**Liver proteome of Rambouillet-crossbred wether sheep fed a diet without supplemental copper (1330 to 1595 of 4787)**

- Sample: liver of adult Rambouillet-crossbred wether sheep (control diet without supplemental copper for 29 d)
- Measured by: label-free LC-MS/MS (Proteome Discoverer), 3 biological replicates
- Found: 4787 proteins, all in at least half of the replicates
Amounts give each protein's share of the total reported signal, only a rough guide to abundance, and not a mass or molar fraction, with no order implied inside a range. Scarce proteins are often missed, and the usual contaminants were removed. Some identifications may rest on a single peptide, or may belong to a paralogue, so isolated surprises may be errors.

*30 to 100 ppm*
- A0A6P7E5N1 – NADH dehydrogenase [ubiquinone] iron-sulfur protein 7, mitochondrial
- A0A7M4DUF7 – NADH dehydrogenase [ubiquinone] iron-sulfur protein 6, mitochondrial
- AAMDC – Adipogenesis associated Mth938 domain containing
- ABHD16A – Abhydrolase domain containing 16A, phospholipase
- ACAA1 – Acetyl-CoA acyltransferase 1
- ACTA2 – Actin alpha 2, smooth muscle
- ADHFE1 – Hydroxyacid-oxoacid transhydrogenase, mitochondrial
- ADI1 – Acireductone dioxygenase
- AFMID – Kynurenine formamidase
- AGPAT3 – 1-acylglycerol-3-phosphate O-acyltransferase 3
- AHSG – Alpha-2-HS-glycoprotein
- AKR1A1 – Aldo-keto reductase family 1 member A1
- AKR1B1 – Aldo-keto reductase family 1 member B
- APEX1 – DNA-(apurinic or apyrimidinic site) endonuclease
- APOA2 – Apolipoprotein A-II
- BAC5 – 5 kDa bactinecin precursor
- CAST – Calpastatin
- CAV1 – Caveolin
- CGNL1 – Cingulin like 1
- CNPY4 – Canopy FGF signaling regulator 4
- CORO1A – Coronin
- COTL1 – Coactosin like F-actin binding protein 1
- CPNE3 – Copine 3
- CYP2A6 – Cytochrome P450
- CZIB – CXXC motif containing zinc binding protein
- D5M8S1 – NADH dehydrogenase [ubiquinone] 1 beta subcomplex subunit 8, mitochondrial
- DAD1 – Dolichyl-diphosphooligosaccharide--protein glycosyltransferase subunit DAD1
- DCAF11 – DDB1- and CUL4-associated factor 11
- DLG1 – Discs large MAGUK scaffold protein 1
- DNAJB1 – DnaJ heat shock protein family (Hsp40) member B1
- DPEP1 – Dipeptidase
- EIF3H – Eukaryotic translation initiation factor 3 subunit H
- EIF3J – Eukaryotic translation initiation factor 3 subunit J
- EIF4A3 – Eukaryotic translation initiation factor 4A3
- EMC1 – ER membrane protein complex subunit 1
- ENPP1 – Ectonucleotide pyrophosphatase/phosphodiesterase 1
- ERLIN1 – Erlin
- FGL1 – Fibrinogen like 1
- FLAD1 – FAD synthase
- GHITM – Growth hormone inducible transmembrane protein
- GMPPB – mannose-1-phosphate guanylyltransferase
- GNG12 – Guanine nucleotide-binding protein subunit gamma
- GRPEL1 – GrpE protein homolog
- HRG – Histidine rich glycoprotein
- IFIT1 – Interferon induced protein with tetratricopeptide repeats 1
- ITGA9 – Integrin subunit alpha 9
- JEQ12_000384 – MACPF domain-containing protein
- JEQ12_000555 – GOLD domain-containing protein
- JEQ12_000581 – Major facilitator superfamily (MFS) profile domain-containing protein
- JEQ12_000639 – Uncharacterized protein
- JEQ12_000703 – Cold shock domain-containing protein E1
- JEQ12_000761 – Lysophosphatidic acid phosphatase type 6
- JEQ12_000852 – Protein S100-A11
- JEQ12_001018 – Uncharacterized protein
- JEQ12_001165 – Trifunctional purine biosynthetic protein adenosine-3
- JEQ12_001333 – Ig-like domain-containing protein
- JEQ12_001447 – Transferrin receptor protein 1
- JEQ12_001512 – Cystatin fetuin-B-type domain-containing protein
- JEQ12_001600 – Solute carrier family 2, facilitated glucose transporter member 2
- JEQ12_001904 – FZ domain-containing protein
- JEQ12_001918 – Up-regulated during skeletal muscle growth protein 5
- JEQ12_002279 – Importin N-terminal domain-containing protein
- JEQ12_002436 – Ubiquitin-like domain-containing protein
- JEQ12_002517 – P-type domain-containing protein
- JEQ12_002565 – COP9 signalosome complex subunit 1
- JEQ12_002734 – Alpha-N-acetylglucosaminidase
- JEQ12_003187 – Carbohydrate kinase FGGY N-terminal domain-containing protein
- JEQ12_003595 – Delta(14)-sterol reductase LBR
- JEQ12_003608 – Poly [ADP-ribose] polymerase
- JEQ12_003722 – Nicotinamide-nucleotide adenylyltransferase
- JEQ12_004122 – Transketolase-like pyrimidine-binding domain-containing protein
- JEQ12_004377 – Nucleolar protein 56
- JEQ12_004462 – Guanine nucleotide-binding protein G(S) subunit alpha
- JEQ12_004494 – peptidylprolyl isomerase
- JEQ12_004540 – Dual specificity protein phosphatase 15
- JEQ12_004571 – Translation initiation factor IF2/IF5 domain-containing protein
- JEQ12_004726 – Exportin-2
- JEQ12_004732 – Prostacyclin synthase
- JEQ12_004899 – N-acetylgalactosamine-6-sulfatase
- JEQ12_005118 – vesicle-fusing ATPase
- JEQ12_005134 – Dihydroorotate dehydrogenase (quinone), mitochondrial
- JEQ12_005139 – AP-1 complex subunit gamma
- JEQ12_005321 – Spectrin beta chain
- JEQ12_005711 – Isochorismatase-like domain-containing protein
- JEQ12_005939 – Oligoribonuclease, mitochondrial
- JEQ12_005949 – Apolipoprotein A-IV
- JEQ12_005972 – Histone-lysine N-methyltransferase
- JEQ12_006069 – Calponin-homology (CH) domain-containing protein
- JEQ12_006321 – Ribonucleoside-diphosphate reductase
- JEQ12_006322 – Rho-related GTP-binding protein RhoG
- JEQ12_006341 – START domain-containing protein
- JEQ12_006426 – EF-hand domain-containing protein
- JEQ12_006507 – Prothrombin
- JEQ12_006691 – Oxysterol-binding protein
- JEQ12_006870 – VWFA domain-containing protein
- JEQ12_007115 – Microsomal glutathione S-transferase 2
- JEQ12_007229 – Uncharacterized protein
- JEQ12_007294 – Serine/threonine-protein phosphatase
- JEQ12_007536 – Glutathione hydrolase
- JEQ12_007555 – UBC core domain-containing protein
- JEQ12_007601 – Ran-specific GTPase-activating protein
- JEQ12_007898 – Sec1 family domain-containing protein 1
- JEQ12_007920 – Signal recognition particle 54 kDa protein
- JEQ12_008119 – LIM zinc-binding domain-containing protein
- JEQ12_008120 – LIM zinc-binding domain-containing protein
- JEQ12_008266 – Protein jagunal homolog 1
- JEQ12_008548 – C-type lectin domain-containing protein
- JEQ12_008613 – Ras-related protein Rab-43
- JEQ12_008625 – RuvB-like helicase
- JEQ12_008628 – Serine aminopeptidase S33 domain-containing protein
- JEQ12_008830 – Uncharacterized protein
- JEQ12_009029 – Clathrin light chain
- JEQ12_009299 – Phospholipase A-2-activating protein
- JEQ12_009316 – Clusterin
- JEQ12_009807 – LanC-like protein 1
- JEQ12_009832 – Tensin-1
- JEQ12_010336 – Molybdenum cofactor biosynthesis protein 1
- JEQ12_010473 – Tenascin-X
- JEQ12_010495 – dimethylargininase
- JEQ12_011087 – Pre-mRNA-processing factor 19
- JEQ12_011223 – Ubiquitin-like protein FUBI
- JEQ12_011270 – small monomeric GTPase
- JEQ12_011307 – ATP-grasp domain-containing protein
- JEQ12_011484 – Interferon-induced protein with tetratricopeptide repeats 5
- JEQ12_011529 – Uncharacterized protein
- JEQ12_011740 – Phospholysine phosphohistidine inorganic pyrophosphate phosphatase
- JEQ12_011945 – Ubiquitin carboxyl-terminal hydrolase
- JEQ12_011984 – Gamma-soluble NSF attachment protein
- JEQ12_012055 – Thioredoxin-like protein 1
- JEQ12_012059 – Ferrochelatase
- JEQ12_012060 – asparagine--tRNA ligase
- JEQ12_012206 – Nucleoside diphosphate kinase
- JEQ12_012225 – Na(+)/H(+) exchange regulatory cofactor NHE-RF
- JEQ12_012310 – Desmoplakin SH3 domain-containing protein
- JEQ12_012323 – Phosphomannomutase
- JEQ12_012353 – Serine/threonine-protein phosphatase CPPED1
- JEQ12_012536 – 3-beta hydroxysteroid dehydrogenase/isomerase domain-containing protein
- JEQ12_012548 – RNA-binding protein FUS
- JEQ12_012573 – Beta-glucuronidase
- JEQ12_012711 – Actin-related protein 2/3 complex subunit
- JEQ12_012930 – ATP-dependent RNA helicase SUPV3L1, mitochondrial
- JEQ12_012969 – procollagen-proline 4-dioxygenase
- JEQ12_013006 – 40S ribosomal protein S24
- JEQ12_013448 – ATP-dependent RNA helicase
- JEQ12_013518 – Prostaglandin E synthase 2
- JEQ12_013729 – EMILIN-1
- JEQ12_013862 – S-adenosylmethionine synthase
- JEQ12_013958 – acylphosphatase
- JEQ12_014022 – HELP domain-containing protein
- JEQ12_014038 – GB1/RHD3-type G domain-containing protein
- JEQ12_014070 – Protein FAM136A
- JEQ12_014118 – Mannosyl-oligosaccharide glucosidase
- JEQ12_014163 – Eukaryotic translation initiation factor 5B
- JEQ12_014311 – RRM domain-containing protein
- JEQ12_014404 – Bax inhibitor 1
- JEQ12_014420 – CBS domain-containing protein
- JEQ12_014563 – Dynactin subunit 2
- JEQ12_014567 – Methionine--tRNA ligase, cytoplasmic
- JEQ12_014629 – 11-cis retinol dehydrogenase
- JEQ12_014754 – Cytoskeleton-associated protein 4
- JEQ12_014868 – Thymosin beta-4
- JEQ12_014909 – Rho GDP-dissociation inhibitor 2
- JEQ12_015165 – Adenylosuccinate lyase
- JEQ12_015420 – Phosphatidylcholine translocator ABCB4
- JEQ12_015457 – Armadillo repeat-containing domain-containing protein
- JEQ12_015470 – RAD50-interacting protein 1
- JEQ12_015608 – MAGUK p55 subfamily member 6
- JEQ12_015781 – Single-stranded DNA-binding protein, mitochondrial
- JEQ12_015828 – DSBA-like thioredoxin domain-containing protein
- JEQ12_015884 – AIG1-type G domain-containing protein
- JEQ12_016026 – Manganese-transporting ATPase 13A1
- JEQ12_016050 – Regulator of nonsense transcripts 1
- JEQ12_016061 – Inositol-3-phosphate synthase 1
- JEQ12_016125 – MHD domain-containing protein
- JEQ12_016223 – cAMP-dependent protein kinase
- JEQ12_016335 – Uncharacterized protein
- JEQ12_016373 – Syntaxin-binding protein 2
- JEQ12_016386 – Mitochondrial import inner membrane translocase subunit TIM44
- JEQ12_016387 – Fibrillin-3
- JEQ12_016461 – Endophilin-A2
- JEQ12_016562 – aldehyde dehydrogenase (NAD(+))
- JEQ12_016630 – RRM domain-containing protein
- JEQ12_016835 – Eukaryotic peptide chain release factor subunit 1
- JEQ12_017011 – Uncharacterized protein
- JEQ12_017228 – tRNA-binding domain-containing protein
- JEQ12_017318 – Superoxide dismutase
- JEQ12_017809 – Very-long-chain (3R)-3-hydroxyacyl-CoA dehydratase
- JEQ12_017963 – RRM domain-containing protein
- JEQ12_018105 – GTP cyclohydrolase 1 feedback regulatory protein
- JEQ12_018160 – FAD dependent oxidoreductase domain-containing protein
- JEQ12_018171 – RNA transcription, translation and transport factor protein
- JEQ12_018342 – protein-serine/threonine phosphatase
- JEQ12_018371 – C-1-tetrahydrofolate synthase, cytoplasmic
- JEQ12_018489 – Ergosterol biosynthetic protein 28
- JEQ12_018510 – Activator of Hsp90 ATPase AHSA1-like N-terminal domain-containing protein
- JEQ12_018731 – Sorting nexin-3
- JEQ12_018928 – Protein-L-isoaspartate(D-aspartate) O-methyltransferase
- JEQ12_019023 – Afadin
- JEQ12_019025 – FERM domain-containing protein
- JEQ12_019236 – Squalene monooxygenase
- JEQ12_019240 – NADH dehydrogenase [ubiquinone] 1 beta subcomplex subunit 9
- JEQ12_019494 – Protein LYRIC
- JEQ12_019736 – non-specific serine/threonine protein kinase
- KNG1 – Kininogen 1
- LMNB1 – Lamin B1
- LOC101102216 – Cytosolic 5'-nucleotidase 1B-like
- LOC101104482 – Alpha-1-macroglobulin-like
- LOC101116001 – Cytochrome c oxidase assembly factor 7
- LOC101119354 – Transgelin-3
- LOC101122123 – Torsin-1A-interacting protein 2
- LOC101123627 – C-type lectin domain family 4 member G
- LOC114109518 – Putative 60S ribosomal protein L37a
- LOC114117869 – Sodium/potassium-transporting ATPase subunit beta
- LRBA – LPS responsive beige-like anchor protein
- LZIC – Leucine zipper and CTNNBIP1 domain containing
- MAN2B1 – Alpha-mannosidase
- MPC2 – Mitochondrial pyruvate carrier
- MPV17L – MPV17 mitochondrial inner membrane protein like
- MTR – Methionine synthase
- NAMPT – Nicotinamide phosphoribosyltransferase
- NAPRT – Nicotinate phosphoribosyltransferase
- NDUFA11 – NADH dehydrogenase [ubiquinone] 1 alpha subcomplex subunit 11
- NDUFA12 – NADH dehydrogenase [ubiquinone] 1 alpha subcomplex subunit 12
- NDUFAF7 – Protein arginine methyltransferase NDUFAF7
- NDUFB5 – NADH dehydrogenase [ubiquinone] 1 beta subcomplex subunit 5, mitochondrial
- NDUFB7 – NADH dehydrogenase [ubiquinone] 1 beta subcomplex subunit 7
- NONO – Non-POU domain containing octamer binding
- NPC2 – NPC intracellular cholesterol transporter 2
- NTAN1 – N-terminal asparagine amidase
- OCIAD1 – OCIA domain-containing protein 1
- PFKFB1 – 6-phosphofructo-2-kinase/fructose-2,6-biphosphatase 1
- PICALM – Phosphatidylinositol binding clathrin assembly protein
- PSMC1 – Proteasome 26S subunit, ATPase 1
- PSMD4 – 26S proteasome non-ATPase regulatory subunit 4
- PSMD7 – Proteasome 26S subunit, non-ATPase 7
- PTER – Phosphotriesterase-related protein
- PYCR3 – Pyrroline-5-carboxylate reductase
- RAB5B – RAB5B, member RAS oncogene family
- RPLP1 – Ribosomal protein lateral stalk subunit P1
- SAMM50 – SAMM50 sorting and assembly machinery component
- SAT2 – Spermidine/spermine N1-acetyltransferase family member 2
- SC5 – Cathelin-related prepropeptide
- SEC11A – Signal peptidase complex catalytic subunit SEC11
- SEC14L3 – SEC14 like lipid binding 3
- SERPINF1 – SERPINF1
- SERPING1 – Serpin family G member 1
- SIRT2 – Sirtuin 2
- SIRT5 – NAD-dependent protein deacylase sirtuin-5, mitochondrial
- SPCS2 – Signal peptidase complex subunit 2
- SSB – Small RNA binding exonuclease protection factor La
- STRAP – Serine/threonine kinase receptor associated protein
- TMED4 – Transmembrane p24 trafficking protein 4
- USP9X – ubiquitinyl hydrolase 1
- VBP1 – Prefoldin subunit 3
- VPS13C – Vacuolar protein sorting 13 homolog C
- VPS29 – Vacuolar protein sorting-associated protein 29
- W5NTF9 – ATP binding cassette subfamily C member 4
- W5NX51 – Apolipoprotein A1
- W5P8I5 – Elongin-C
- W5PFF9 – Sushi domain-containing protein
- W5PXG2 – Proteasome 20S subunit beta 6
- W5QGT7 – Phosphopantothenoylcysteine synthetase
- WARS1 – Tryptophan--tRNA ligase, cytoplasmic
- XPO1 – Exportin 1
- XPO7 – Exportin 7
- ZMPSTE24 – CAAX prenyl protease